**CHMP4A (Charged multivesicular body protein 4a) in Bos taurus [A2VDY3]**

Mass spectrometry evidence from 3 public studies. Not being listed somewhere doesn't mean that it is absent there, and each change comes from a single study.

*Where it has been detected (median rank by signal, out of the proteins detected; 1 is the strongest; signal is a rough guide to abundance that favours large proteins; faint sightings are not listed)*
• testis [#1100 of 4400 (1 study)]
• MDBK cells [#1500 of 3100 (1 study)]
• MDBK cells (Bos taurus with Caprine alphaherpesvirus 1) [#1600 of 3100 (1 study)]
• myoblasts [#2500 of 4800 (1 study)]